== Glycine max Chloroplast RNA binding protein (GLYMA_17G125700) [C6F119] ==

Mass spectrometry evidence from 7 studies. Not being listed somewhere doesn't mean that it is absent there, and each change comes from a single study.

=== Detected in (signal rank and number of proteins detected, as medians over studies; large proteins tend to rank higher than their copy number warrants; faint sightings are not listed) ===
- leaf  rank 390 of 1800 (4 studies, 280 to 920)
- leaf (Glycine max with Tetranychus urticae)  rank 280 of 840 (1 study)
- alternative protein food  rank 1100 of 4300 (1 study)
- tempeh (microbial community with Glycine max)  rank 680 of 1100 (1 study)
- root  rank 2000 of 5500 (1 study)

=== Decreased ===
- Tetranychus urticae infestation (21 days) vs not infested, in leaves of soybean plants (Glycine max): 4.1-fold (n=3)